**Macaca fascicularis MAPRE2, Microtubule associated protein RP/EB family member 2**

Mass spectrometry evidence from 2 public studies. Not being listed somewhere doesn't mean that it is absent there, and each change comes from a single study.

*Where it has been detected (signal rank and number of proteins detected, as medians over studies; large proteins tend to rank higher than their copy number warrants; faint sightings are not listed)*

- spinal cord [rank 200 of 5200 (1 study)]
- cerebral cortex [rank 210 of 5300 (1 study)]

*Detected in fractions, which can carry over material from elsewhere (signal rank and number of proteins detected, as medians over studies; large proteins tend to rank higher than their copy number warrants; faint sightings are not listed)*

- cerebral cortex, synaptosomes [rank 600 of 7900 (1 study)]